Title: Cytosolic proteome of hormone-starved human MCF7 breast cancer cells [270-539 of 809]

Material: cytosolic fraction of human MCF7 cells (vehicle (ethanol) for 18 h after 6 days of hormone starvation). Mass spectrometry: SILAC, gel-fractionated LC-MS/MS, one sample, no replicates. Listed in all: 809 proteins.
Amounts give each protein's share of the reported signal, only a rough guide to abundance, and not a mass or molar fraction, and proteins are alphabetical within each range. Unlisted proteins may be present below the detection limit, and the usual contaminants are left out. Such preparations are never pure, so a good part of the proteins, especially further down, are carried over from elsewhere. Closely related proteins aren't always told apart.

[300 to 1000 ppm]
{"gene": "ACLY", "name": "ATP-citrate synthase", "known location": "cytoplasm and cytosol"}
{"gene": "AP1B1/AP2B1", "name": "AP-1 complex subunit beta-1", "known location": "Golgi and cytoplasmic vesicle"}
{"gene": "CAP1", "name": "Adenylyl cyclase-associated protein 1", "known location": "cell membrane"}
{"gene": "CPNE3", "name": "Copine-3", "known location": "nucleus and cytoplasm"}
{"gene": "DARS1", "name": "Aspartate--tRNA ligase, cytoplasmic", "known location": "cytoplasm and cytosol"}
{"gene": "DHX9", "name": "ATP-dependent RNA helicase A", "known location": "nucleus and nucleoplasm"}
{"gene": "EEF1D", "name": "Elongation factor 1-delta", "known location": "nucleus"}
{"gene": "GLO1", "name": "Lactoylglutathione lyase", "known location": ""}
{"gene": "H2AZ2/H2AZ1", "name": "Histone H2A.V", "known location": "nucleus and chromosome"}
{"gene": "HNRNPM", "name": "Heterogeneous nuclear ribonucleoprotein M", "known location": "nucleus and nucleolus"}
{"gene": "HSPA4", "name": "Heat shock 70 kDa protein 4", "known location": "cytoplasm"}
{"gene": "HSPH1", "name": "Heat shock protein 105 kDa", "known location": "cytoplasm"}
{"gene": "ILF3", "name": "Interleukin enhancer-binding factor 3", "known location": "nucleus and nucleolus"}
{"gene": "KARS1", "name": "Lysine--tRNA ligase", "known location": "cytoplasm and cytosol"}
{"gene": "MAPK1", "name": "Mitogen-activated protein kinase 1", "known location": "cytoplasm and cytoskeleton"}
{"gene": "MCM2", "name": "DNA replication licensing factor MCM2", "known location": "nucleus and chromosome"}
{"gene": "MCM4", "name": "DNA replication licensing factor MCM4", "known location": "nucleus and chromosome"}
{"gene": "PDIA4", "name": "Protein disulfide-isomerase A4", "known location": "endoplasmic reticulum and melanosome"}
{"gene": "PSMA3", "name": "Proteasome subunit alpha type-3", "known location": "cytoplasm and nucleus"}
{"gene": "PSMB5", "name": "Proteasome subunit beta type-5", "known location": "cytoplasm and nucleus"}
{"gene": "RARS1", "name": "Arginine--tRNA ligase, cytoplasmic", "known location": "cytoplasm and cytosol"}
{"gene": "RPL6", "name": "Large ribosomal subunit protein eL6", "known location": "cytoplasm and cytosol"}
{"gene": "RPS2", "name": "Small ribosomal subunit protein uS5", "known location": "cytoplasm and nucleus"}
{"gene": "SERPINB6", "name": "Serpin B6", "known location": "cytoplasm"}
{"gene": "SRP14", "name": "Signal recognition particle 14 kDa protein", "known location": "cytoplasm"}
{"gene": "ST13/ST13P5/ST13P4", "name": "Hsc70-interacting protein", "known location": "cytoplasm"}
{"gene": "SYNGR2", "name": "Synaptogyrin-2", "known location": "cytoplasmic vesicle membrane and cytoplasmic vesicle"}
{"gene": "TUFM", "name": "Elongation factor Tu, mitochondrial", "known location": "mitochondrion"}
{"gene": "USP5", "name": "Ubiquitin carboxyl-terminal hydrolase 5", "known location": "cytoplasm and stress granule"}
{"gene": "VAMP8", "name": "Vesicle-associated membrane protein 8", "known location": "lysosome and early endosome membrane"}
{"gene": "WDR77", "name": "Methylosome protein WDR77", "known location": "nucleus and cytoplasm"}
{"gene": "XPO1", "name": "Exportin-1", "known location": "cytoplasm and nucleus"}

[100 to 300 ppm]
{"gene": "AAMDC", "protein name": "Mth938 domain-containing protein", "known location": "cytoplasm"}
{"gene": "ABHD14B", "protein name": "Putative protein-lysine deacylase ABHD14B", "known location": "cytoplasm and nucleus"}
{"gene": "ACOT7", "protein name": "Cytosolic acyl coenzyme A thioester hydrolase", "known location": "cytoplasm and cytosol"}
{"gene": "ACTR3", "protein name": "Actin-related protein 3", "known location": "cytoplasm and cytoskeleton"}
{"gene": "ADRM1", "protein name": "Proteasomal ubiquitin receptor ADRM1", "known location": "cytoplasm and nucleus"}
{"gene": "ADSS2", "protein name": "Adenylosuccinate synthetase isozyme 2", "known location": "cytoplasm and mitochondrion"}
{"gene": "AIF1L", "protein name": "Allograft inflammatory factor 1-like", "known location": "cytoplasm and cytoskeleton"}
{"gene": "ANP32A/ANP32CP", "protein name": "Acidic leucine-rich nuclear phosphoprotein 32 family member A", "known location": "nucleus and cytoplasm"}
{"gene": "ANP32B", "protein name": "Acidic leucine-rich nuclear phosphoprotein 32 family member B", "known location": "nucleus and cytoplasm"}
{"gene": "ANXA11", "protein name": "Annexin A11", "known location": "cytoplasm and melanosome"}
{"gene": "ANXA3", "protein name": "Annexin A3", "known location": ""}
{"gene": "ANXA6", "protein name": "Annexin A6", "known location": "cytoplasm and melanosome"}
{"gene": "AP1G1", "protein name": "AP-1 complex subunit gamma-1", "known location": "Golgi and cytoplasmic vesicle"}
{"gene": "APMAP", "protein name": "Adipocyte plasma membrane-associated protein", "known location": "membrane"}
{"gene": "ARF4", "protein name": "ADP-ribosylation factor 4", "known location": "Golgi and membrane"}
{"gene": "ARHGDIA", "protein name": "Rho GDP-dissociation inhibitor 1", "known location": "cytoplasm"}
{"gene": "ARPC2", "protein name": "Actin-related protein 2/3 complex subunit 2", "known location": "cytoplasm and cytoskeleton"}
{"gene": "ARPC4", "protein name": "Actin-related protein 2/3 complex subunit 4", "known location": "cytoplasm and cytoskeleton"}
{"gene": "ASL", "protein name": "Argininosuccinate lyase", "known location": ""}
{"gene": "BLVRB", "protein name": "Flavin reductase (NADPH)", "known location": "cytoplasm"}
{"gene": "BUB3", "protein name": "Mitotic checkpoint protein BUB3", "known location": "nucleus and chromosome"}
{"gene": "CACYBP", "protein name": "Calcyclin-binding protein", "known location": "nucleus and cytoplasm"}
{"gene": "CAD", "protein name": "Multifunctional protein CAD", "known location": "cytoplasm and nucleus"}
{"gene": "CANX", "protein name": "Calnexin", "known location": "endoplasmic reticulum and mitochondrion"}
{"gene": "CAPNS1/CAPNS2", "protein name": "Calpain small subunit 1", "known location": "cytoplasm and cell membrane"}
{"gene": "CAPZA1", "protein name": "F-actin-capping protein subunit alpha-1", "known location": "cytoplasm and cytoskeleton"}
{"gene": "CAPZB", "protein name": "F-actin-capping protein subunit beta", "known location": "cytoplasm and cytoskeleton"}
{"gene": "CBR1", "protein name": "Carbonyl reductase [NADPH] 1", "known location": "cytoplasm"}
{"gene": "CBX3", "protein name": "Chromobox protein homolog 3", "known location": "nucleus"}
{"gene": "CCT3", "protein name": "T-complex protein 1 subunit gamma", "known location": "cytoplasm"}
{"gene": "CCT4", "protein name": "T-complex protein 1 subunit delta", "known location": "cytoplasm and melanosome"}
{"gene": "CCT5", "protein name": "T-complex protein 1 subunit epsilon", "known location": "cytoplasm and cytoskeleton"}
{"gene": "CCT7", "protein name": "T-complex protein 1 subunit eta", "known location": "cytoplasm"}
{"gene": "CDC37", "protein name": "Hsp90 co-chaperone Cdc37", "known location": "cytoplasm"}
{"gene": "CDV3", "protein name": "Protein CDV3 homolog", "known location": "cytoplasm"}
{"gene": "CKB", "protein name": "Creatine kinase B-type", "known location": "cytoplasm and cytosol"}
{"gene": "CNDP2", "protein name": "Cytosolic non-specific dipeptidase", "known location": "cytoplasm"}
{"gene": "CNPY2", "protein name": "Protein canopy homolog 2", "known location": "endoplasmic reticulum"}
{"gene": "COPS3", "protein name": "COP9 signalosome complex subunit 3", "known location": "cytoplasm and nucleus"}
{"gene": "CRABP1", "protein name": "Cellular retinoic acid-binding protein 1", "known location": "cytoplasm"}
{"gene": "CS", "protein name": "Citrate synthase, mitochondrial", "known location": "mitochondrion"}
{"gene": "CTPS1", "protein name": "CTP synthase 1", "known location": "cytoplasm and cytosol"}
{"gene": "CTTN", "protein name": "Src substrate cortactin", "known location": "cytoplasm and cytoskeleton"}
{"gene": "DDAH2", "protein name": "Putative hydrolase DDAH2", "known location": "cytoplasm and mitochondrion"}
{"gene": "DDB1", "protein name": "DNA damage-binding protein 1", "known location": "cytoplasm and nucleus"}
{"gene": "DDOST", "protein name": "Dolichyl-diphosphooligosaccharide--protein glycosyltransferase 48 kDa subunit", "known location": "endoplasmic reticulum"}
{"gene": "DDX1", "protein name": "ATP-dependent RNA helicase DDX1", "known location": "nucleus and cytoplasm"}
{"gene": "DDX3X/DDX3Y", "protein name": "ATP-dependent RNA helicase DDX3X", "known location": "cell membrane and nucleus"}
{"gene": "DDX5", "protein name": "Probable ATP-dependent RNA helicase DDX5", "known location": "nucleus and nucleolus"}
{"gene": "DHX15", "protein name": "ATP-dependent RNA helicase DHX15", "known location": "nucleus and nucleolus"}
{"gene": "DNPEP", "protein name": "Aspartyl aminopeptidase", "known location": "cytoplasm"}
{"gene": "DUSP23", "protein name": "Dual specificity protein phosphatase 23", "known location": "cytoplasm and cytosol"}
{"gene": "EIF3A", "protein name": "Eukaryotic translation initiation factor 3 subunit A", "known location": "cytoplasm"}
{"gene": "EIF3B", "protein name": "Eukaryotic translation initiation factor 3 subunit B", "known location": "cytoplasm and stress granule"}
{"gene": "EIF3E", "protein name": "Eukaryotic translation initiation factor 3 subunit E", "known location": "cytoplasm and nucleus"}
{"gene": "EIF4A3", "protein name": "Eukaryotic initiation factor 4A-III", "known location": "nucleus and cytoplasm"}
{"gene": "EIF4B", "protein name": "Eukaryotic translation initiation factor 4B", "known location": ""}
{"gene": "EPRS1", "protein name": "Bifunctional glutamate/proline--tRNA ligase", "known location": "cytoplasm and cytosol"}
{"gene": "ERP44", "protein name": "Endoplasmic reticulum resident protein 44", "known location": "endoplasmic reticulum"}
{"gene": "ETF1", "protein name": "Eukaryotic peptide chain release factor subunit 1", "known location": "cytoplasm"}
{"gene": "FABP5", "protein name": "Fatty acid-binding protein 5", "known location": "cytoplasm and nucleus"}
{"gene": "FAM50A/FAM50B", "protein name": "Protein FAM50A", "known location": "nucleus"}
{"gene": "FARSB", "protein name": "Phenylalanine--tRNA ligase beta subunit", "known location": "cytoplasm"}
{"gene": "FEN1", "protein name": "Flap endonuclease 1", "known location": "nucleus and nucleolus"}
{"gene": "FKBP3", "protein name": "Peptidyl-prolyl cis-trans isomerase FKBP3", "known location": "nucleus"}
{"gene": "FUBP1", "protein name": "Far upstream element-binding protein 1", "known location": "nucleus"}
{"gene": "GARS1", "protein name": "Glycine--tRNA ligase", "known location": "cytoplasm and cell projection"}
{"gene": "GCN1", "protein name": "Stalled ribosome sensor GCN1", "known location": "cytoplasm"}
{"gene": "GDI1", "protein name": "Rab GDP dissociation inhibitor alpha", "known location": "cytoplasm and Golgi"}
{"gene": "GGCT", "protein name": "Gamma-glutamylcyclotransferase", "known location": ""}
{"gene": "GMPPA", "protein name": "Mannose-1-phosphate guanylyltransferase regulatory subunit alpha", "known location": "cytoplasm"}
{"gene": "GMPPB", "protein name": "Mannose-1-phosphate guanylyltransferase catalytic subunit beta", "known location": "cytoplasm"}
{"gene": "GNB4/GNB2/GNB1/…", "protein name": "Guanine nucleotide-binding protein subunit beta-4", "known location": ""}
{"gene": "GPD1L", "protein name": "Glycerol-3-phosphate dehydrogenase 1-like protein", "known location": "cytoplasm"}
{"gene": "GSS", "protein name": "Glutathione synthetase", "known location": ""}
{"gene": "GSTM3", "protein name": "Glutathione S-transferase Mu 3", "known location": "cytoplasm"}
{"gene": "H1-5", "protein name": "Histone H1.5", "known location": "nucleus and chromosome"}
{"gene": "HARS1", "protein name": "Histidine--tRNA ligase, cytoplasmic", "known location": "cytoplasm"}
{"gene": "HMGB1", "protein name": "High mobility group protein B1", "known location": "nucleus and chromosome"}
{"gene": "HNRNPA1L3/HNRNPA1L2/HNRNPA1", "protein name": "Heterogeneous nuclear ribonucleoprotein A1-like 3", "known location": ""}
{"gene": "HNRNPF", "protein name": "Heterogeneous nuclear ribonucleoprotein F", "known location": "nucleus and nucleoplasm"}
{"gene": "HNRNPH3", "protein name": "Heterogeneous nuclear ribonucleoprotein H3", "known location": "nucleus"}
{"gene": "HSPA9", "protein name": "Stress-70 protein, mitochondrial", "known location": "mitochondrion and nucleus"}
{"gene": "HSPBP1", "protein name": "Hsp70-binding protein 1", "known location": ""}
{"gene": "HSPD1", "protein name": "60 kDa heat shock protein, mitochondrial", "known location": "mitochondrion"}
{"gene": "HSPE1", "protein name": "10 kDa heat shock protein, mitochondrial", "known location": "mitochondrion"}
{"gene": "HUWE1", "protein name": "E3 ubiquitin-protein ligase HUWE1", "known location": "cytoplasm and nucleus"}
{"gene": "HYOU1", "protein name": "Hypoxia up-regulated protein 1", "known location": "endoplasmic reticulum"}
{"gene": "IARS1", "protein name": "Isoleucine--tRNA ligase, cytoplasmic", "known location": "cytoplasm and cytosol"}
{"gene": "IDE", "protein name": "Insulin-degrading enzyme", "known location": "cytoplasm and cytosol"}
{"gene": "ISOC1", "protein name": "Isochorismatase domain-containing protein 1", "known location": ""}
{"gene": "LAP3", "protein name": "Cytosol aminopeptidase", "known location": "cytoplasm"}
{"gene": "LARS1", "protein name": "Leucine--tRNA ligase, cytoplasmic", "known location": "cytoplasm"}
{"gene": "LASP1", "protein name": "LIM and SH3 domain protein 1", "known location": "cytoplasm and cell cortex"}
{"gene": "LRRC47", "protein name": "Leucine-rich repeat-containing protein 47", "known location": ""}
{"gene": "LSM4", "protein name": "U6 snRNA-associated Sm-like protein LSm4", "known location": "nucleus"}
{"gene": "LSM8", "protein name": "U6 snRNA-associated Sm-like protein LSm8", "known location": "nucleus"}
{"gene": "LXN", "protein name": "Latexin", "known location": "cytoplasm"}
{"gene": "MAP2K1", "protein name": "Dual specificity mitogen-activated protein kinase kinase 1", "known location": "cytoplasm and cytoskeleton"}
{"gene": "MAP2K2", "protein name": "Dual specificity mitogen-activated protein kinase kinase 2", "known location": "cytoplasm and membrane"}
{"gene": "MAPRE1/MAPRE3", "protein name": "Microtubule-associated protein RP/EB family member 1", "known location": "cytoplasm and cytoskeleton"}
{"gene": "MARS1", "protein name": "Methionine--tRNA ligase, cytoplasmic", "known location": "cytoplasm and cytosol"}
{"gene": "MAT2A", "protein name": "S-adenosylmethionine synthase isoform type-2", "known location": ""}
{"gene": "MCM3", "protein name": "DNA replication licensing factor MCM3", "known location": "nucleus and chromosome"}
{"gene": "MCM5", "protein name": "DNA replication licensing factor MCM5", "known location": "nucleus and chromosome"}
{"gene": "MCM7", "protein name": "DNA replication licensing factor MCM7", "known location": "nucleus and chromosome"}
{"gene": "MYDGF", "protein name": "Myeloid-derived growth factor", "known location": "secreted and endoplasmic reticulum"}
{"gene": "MYO6", "protein name": "Unconventional myosin-VI", "known location": "Golgi and nucleus"}
{"gene": "NACA", "protein name": "Nascent polypeptide-associated complex subunit alpha", "known location": "cytoplasm and nucleus"}
{"gene": "NCBP2", "protein name": "Nuclear cap-binding protein subunit 2", "known location": "nucleus and cytoplasm"}
{"gene": "NME3", "protein name": "Nucleoside diphosphate kinase 3", "known location": "mitochondrion and cytoplasm"}
{"gene": "NPEPL1", "protein name": "Probable aminopeptidase NPEPL1", "known location": ""}
{"gene": "NSFL1C", "protein name": "NSFL1 cofactor p47", "known location": "nucleus and Golgi"}
{"gene": "NUDCD2", "protein name": "NudC domain-containing protein 2", "known location": "chromosome and centromere"}
{"gene": "NUDT2", "protein name": "Bis(5'-nucleosyl)-tetraphosphatase [asymmetrical]", "known location": ""}
{"gene": "OTUB1", "protein name": "Ubiquitin thioesterase OTUB1", "known location": "cytoplasm"}
{"gene": "PAAF1", "protein name": "Proteasomal ATPase-associated factor 1", "known location": ""}
{"gene": "PAFAH1B3", "protein name": "Platelet-activating factor acetylhydrolase IB subunit alpha1", "known location": "cytoplasm"}
{"gene": "PCNA", "protein name": "Proliferating cell nuclear antigen", "known location": "nucleus"}
{"gene": "PDIA3", "protein name": "Protein disulfide-isomerase A3", "known location": "endoplasmic reticulum and melanosome"}
{"gene": "PFKL", "protein name": "ATP-dependent 6-phosphofructokinase, liver type", "known location": "cytoplasm"}
{"gene": "PFN2", "protein name": "Profilin-2", "known location": "cytoplasm and cytoskeleton"}
{"gene": "PGAM1/PGAM2", "protein name": "Phosphoglycerate mutase 1", "known location": ""}
{"gene": "PGM2", "protein name": "Phosphopentomutase", "known location": "cytoplasm and cytosol"}
{"gene": "PHGDH", "protein name": "D-3-phosphoglycerate dehydrogenase", "known location": ""}
{"gene": "PLIN3", "protein name": "Perilipin-3", "known location": "lipid droplet and endosome membrane"}
{"gene": "PPIB", "protein name": "Peptidyl-prolyl cis-trans isomerase B", "known location": "virion and endoplasmic reticulum"}
{"gene": "PPIH", "protein name": "Peptidyl-prolyl cis-trans isomerase H", "known location": "nucleus and cytoplasm"}
{"gene": "PPM1A", "protein name": "Protein phosphatase 1A", "known location": "nucleus and cytoplasm"}
{"gene": "PPME1", "protein name": "Protein phosphatase methylesterase 1", "known location": ""}
{"gene": "PPP2R1A", "protein name": "Serine/threonine-protein phosphatase 2A 65 kDa regulatory subunit A alpha isoform", "known location": "cytoplasm and nucleus"}
{"gene": "PRMT5", "protein name": "Protein arginine N-methyltransferase 5", "known location": "cytoplasm and nucleus"}
{"gene": "PSMA1", "protein name": "Proteasome subunit alpha type-1", "known location": "cytoplasm and nucleus"}
{"gene": "PSMA4", "protein name": "Proteasome subunit alpha type-4", "known location": "cytoplasm and nucleus"}
{"gene": "PSMA5", "protein name": "Proteasome subunit alpha type-5", "known location": "cytoplasm and nucleus"}
{"gene": "PSMA6", "protein name": "Proteasome subunit alpha type-6", "known location": "cytoplasm and nucleus"}
{"gene": "PSMA7/PSMA8", "protein name": "Proteasome subunit alpha type-7", "known location": "cytoplasm and nucleus"}
{"gene": "PSMB1", "protein name": "Proteasome subunit beta type-1", "known location": "cytoplasm and nucleus"}
{"gene": "PSMB6", "protein name": "Proteasome subunit beta type-6", "known location": "cytoplasm and nucleus"}
{"gene": "PSMC3", "protein name": "26S proteasome regulatory subunit 6A", "known location": "cytoplasm and nucleus"}
{"gene": "PSMD1", "protein name": "26S proteasome non-ATPase regulatory subunit 1", "known location": ""}
{"gene": "PSMD2", "protein name": "26S proteasome non-ATPase regulatory subunit 2", "known location": ""}
{"gene": "PSMD3", "protein name": "26S proteasome non-ATPase regulatory subunit 3", "known location": ""}
{"gene": "PSMD4", "protein name": "26S proteasome non-ATPase regulatory subunit 4", "known location": ""}
{"gene": "PSMD5", "protein name": "26S proteasome non-ATPase regulatory subunit 5", "known location": ""}
{"gene": "PSMD9", "protein name": "26S proteasome non-ATPase regulatory subunit 9", "known location": ""}
{"gene": "PSME2", "protein name": "Proteasome activator complex subunit 2", "known location": ""}
{"gene": "PTGR2", "protein name": "Prostaglandin reductase 2", "known location": "cytoplasm"}
{"gene": "PTPN1", "protein name": "Tyrosine-protein phosphatase non-receptor type 1", "known location": "endoplasmic reticulum"}
{"gene": "PUF60", "protein name": "Poly(U)-binding-splicing factor PUF60", "known location": "nucleus"}
{"gene": "PYCARD", "protein name": "Apoptosis-associated speck-like protein containing a CARD", "known location": "cytoplasm and inflammasome"}
{"gene": "QARS1", "protein name": "Glutamine--tRNA ligase", "known location": "cytoplasm and cytosol"}
{"gene": "RAB11A/RAB11B", "protein name": "Ras-related protein Rab-11A", "known location": "cell membrane and endosome membrane"}
{"gene": "RAB7A", "protein name": "Ras-related protein Rab-7a", "known location": "cytoplasmic vesicle and phagosome membrane"}
{"gene": "RAC1/RAC3/RAC2", "protein name": "Ras-related C3 botulinum toxin substrate 1", "known location": "cell membrane and melanosome"}
{"gene": "RAD23B", "protein name": "UV excision repair protein RAD23 homolog B", "known location": "nucleus and cytoplasm"}
{"gene": "RBBP4", "protein name": "Histone-binding protein RBBP4", "known location": "nucleus and chromosome"}
{"gene": "RBM8A", "protein name": "RNA-binding protein 8A", "known location": "nucleus and cytoplasm"}
{"gene": "RIDA", "protein name": "2-iminobutanoate/2-iminopropanoate deaminase", "known location": "cytoplasm and nucleus"}
{"gene": "RPA3", "protein name": "Replication protein A 14 kDa subunit", "known location": "nucleus"}
{"gene": "RPL10A", "protein name": "Large ribosomal subunit protein uL1", "known location": "cytoplasm"}
{"gene": "RPL11", "protein name": "Large ribosomal subunit protein uL5", "known location": "nucleus and nucleolus"}
{"gene": "RPL12", "protein name": "Large ribosomal subunit protein uL11", "known location": "cytoplasm"}
{"gene": "RPL13AP3/RPL13A", "protein name": "Putative ribosomal protein uL13-like", "known location": ""}
{"gene": "RPL18", "protein name": "Large ribosomal subunit protein eL18", "known location": "cytoplasm and cytosol"}
{"gene": "RPL23", "protein name": "Large ribosomal subunit protein uL14", "known location": "cytoplasm"}
{"gene": "RPL24", "protein name": "Large ribosomal subunit protein eL24", "known location": "cytoplasm"}
{"gene": "RPL3", "protein name": "Large ribosomal subunit protein uL3", "known location": "nucleus and nucleolus"}
{"gene": "RPL4", "protein name": "Large ribosomal subunit protein uL4", "known location": "cytoplasm"}
{"gene": "RPLP0/RPLP0P6", "protein name": "Large ribosomal subunit protein uL10", "known location": "nucleus and cytoplasm"}
{"gene": "RPS11", "protein name": "Small ribosomal subunit protein uS17", "known location": "cytoplasm and nucleus"}
{"gene": "RPS3A", "protein name": "Small ribosomal subunit protein eS1", "known location": "cytoplasm and nucleus"}
{"gene": "RPS6", "protein name": "Small ribosomal subunit protein eS6", "known location": "cytoplasm and nucleus"}
{"gene": "RPS7", "protein name": "Small ribosomal subunit protein eS7", "known location": "cytoplasm and cytoskeleton"}
{"gene": "RPS8", "protein name": "Small ribosomal subunit protein eS8", "known location": "cytoplasm and membrane"}
{"gene": "RRM2", "protein name": "Ribonucleoside-diphosphate reductase subunit M2", "known location": "cytoplasm and nucleus"}
{"gene": "RUVBL1", "protein name": "RuvB-like 1", "known location": "nucleus and nucleoplasm"}
{"gene": "RUVBL2", "protein name": "RuvB-like 2", "known location": "nucleus and nucleoplasm"}
{"gene": "S100P", "protein name": "Protein S100-P", "known location": "nucleus and cytoplasm"}
{"gene": "SCIN", "protein name": "Scinderin", "known location": "cytoplasm and cytoskeleton"}
{"gene": "SEC11A", "protein name": "Signal peptidase complex catalytic subunit SEC11A", "known location": "endoplasmic reticulum"}
{"gene": "SEPHS1", "protein name": "Selenide, water dikinase 1", "known location": "cell membrane and nucleus"}
{"gene": "SF3B3", "protein name": "Splicing factor 3B subunit 3", "known location": "nucleus"}
{"gene": "SFPQ", "protein name": "Splicing factor, proline- and glutamine-rich", "known location": "nucleus and cytoplasm"}
{"gene": "SHTN1", "protein name": "Shootin-1", "known location": "perikaryon and cell projection"}
{"gene": "SNRNP200", "protein name": "U5 small nuclear ribonucleoprotein 200 kDa helicase", "known location": "nucleus"}
{"gene": "SNRPA", "protein name": "U1 small nuclear ribonucleoprotein A", "known location": "nucleus"}
{"gene": "SNX1", "protein name": "Sorting nexin-1", "known location": "endosome membrane and Golgi"}
{"gene": "SOD1", "protein name": "Superoxide dismutase [Cu-Zn]", "known location": "cytoplasm and nucleus"}
{"gene": "SPTAN1", "protein name": "Spectrin alpha chain, non-erythrocytic 1", "known location": "cytoplasm and cytoskeleton"}
{"gene": "SPTBN1", "protein name": "Spectrin beta chain, non-erythrocytic 1", "known location": "cytoplasm and cytoskeleton"}
{"gene": "SRI", "protein name": "Sorcin", "known location": "cytoplasm and sarcoplasmic reticulum membrane"}
{"gene": "SRSF3", "protein name": "Serine/arginine-rich splicing factor 3", "known location": "nucleus and cytoplasm"}
{"gene": "SSH3", "protein name": "Protein phosphatase Slingshot homolog 3", "known location": "cytoplasm and cytoskeleton"}
{"gene": "STARD10", "protein name": "START domain-containing protein 10", "known location": "cell projection and cilium"}
{"gene": "STK26/STK24", "protein name": "Serine/threonine-protein kinase 26", "known location": "cytoplasm and Golgi"}
{"gene": "STRAP", "protein name": "Serine-threonine kinase receptor-associated protein", "known location": "cytoplasm and nucleus"}
{"gene": "SYNCRIP", "protein name": "Heterogeneous nuclear ribonucleoprotein Q", "known location": "cytoplasm and microsome"}
{"gene": "TARS1", "protein name": "Threonine--tRNA ligase 1, cytoplasmic", "known location": "cytoplasm"}
{"gene": "TBCB", "protein name": "Tubulin-folding cofactor B", "known location": "cytoplasm and cytoskeleton"}
{"gene": "TCP1", "protein name": "T-complex protein 1 subunit alpha", "known location": "cytoplasm and cytosol"}
{"gene": "TFRC", "protein name": "Transferrin receptor protein 1", "known location": "cell membrane and melanosome"}
{"gene": "TLN1", "protein name": "Talin-1", "known location": "cell projection and ruffle membrane"}
{"gene": "TMOD3", "protein name": "Tropomodulin-3", "known location": "cytoplasm and cytoskeleton"}
{"gene": "TPD52", "protein name": "Tumor protein D52", "known location": ""}
{"gene": "TPD52L2", "protein name": "Tumor protein D54", "known location": ""}
{"gene": "TUBB3", "protein name": "Tubulin beta-3 chain", "known location": "cytoplasm and cytoskeleton"}
{"gene": "TWF1", "protein name": "Twinfilin-1", "known location": "cytoplasm and cytoskeleton"}
{"gene": "UBA2", "protein name": "SUMO-activating enzyme subunit 2", "known location": "cytoplasm and nucleus"}
{"gene": "UBE2Z", "protein name": "Ubiquitin-conjugating enzyme E2 Z", "known location": "cytoplasm and nucleus"}
{"gene": "UGP2", "protein name": "UTP--glucose-1-phosphate uridylyltransferase", "known location": "cytoplasm"}
{"gene": "UMPS", "protein name": "Uridine 5'-monophosphate synthase", "known location": ""}
{"gene": "UNC45A", "protein name": "Protein unc-45 homolog A", "known location": "cytoplasm and perinuclear region"}
{"gene": "USP7", "protein name": "Ubiquitin carboxyl-terminal hydrolase 7", "known location": "nucleus and cytoplasm"}
{"gene": "VAT1", "protein name": "Synaptic vesicle membrane protein VAT-1 homolog", "known location": "cytoplasm and mitochondrion"}
{"gene": "VPS35", "protein name": "Vacuolar protein sorting-associated protein 35", "known location": "cytoplasm and membrane"}
{"gene": "WDR1", "protein name": "WD repeat-containing protein 1", "known location": "cytoplasm and cytoskeleton"}
{"gene": "XPOT", "protein name": "Exportin-T", "known location": "nucleus and cytoplasm"}
{"gene": "XRCC5", "protein name": "X-ray repair cross-complementing protein 5", "known location": "nucleus and nucleolus"}
{"gene": "YARS1", "protein name": "Tyrosine--tRNA ligase, cytoplasmic", "known location": "cytoplasm and nucleus"}
{"gene": "YBX1/YBX2/YBX3", "protein name": "Y-box-binding protein 1", "known location": "cytoplasm and nucleus"}

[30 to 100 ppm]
{"gene": "ARHGAP1", "description": "Rho GTPase-activating protein 1", "known location": "cytoplasm"}
{"gene": "BAG6", "description": "Large proline-rich protein BAG6", "known location": "cytoplasm and cytosol"}
{"gene": "COPB2", "description": "Coatomer subunit beta'", "known location": "cytoplasm and cytosol"}
{"gene": "CSDE1", "description": "Cold shock domain-containing protein E1", "known location": "cytoplasm and stress granule"}
{"gene": "EZR", "description": "Ezrin", "known location": "apical cell membrane and cell projection"}
{"gene": "GART", "description": "Trifunctional purine biosynthetic protein adenosine-3", "known location": ""}
{"gene": "GFPT1", "description": "Glutamine--fructose-6-phosphate aminotransferase [isomerizing] 1", "known location": ""}
{"gene": "HDLBP", "description": "Vigilin", "known location": "cytoplasm and nucleus"}
{"gene": "MVK", "description": "Mevalonate kinase", "known location": "cytoplasm and peroxisome"}
{"gene": "MYH10", "description": "Myosin-10", "known location": "cell projection and lamellipodium"}
{"gene": "OGA", "description": "Protein O-GlcNAcase", "known location": "nucleus and cytoplasm"}
{"gene": "PSMB4", "description": "Proteasome subunit beta type-4", "known location": "cytoplasm and nucleus"}
{"gene": "PSMB7", "description": "Proteasome subunit beta type-7", "known location": "cytoplasm and nucleus"}
{"gene": "RAB5C", "description": "Ras-related protein Rab-5C", "known location": "cell membrane and early endosome membrane"}
{"gene": "RNPEP", "description": "Aminopeptidase B", "known location": "secreted"}
{"gene": "SRSF1", "description": "Serine/arginine-rich splicing factor 1", "known location": "cytoplasm and nucleus"}
{"gene": "TSN", "description": "Translin", "known location": "cytoplasm and nucleus"}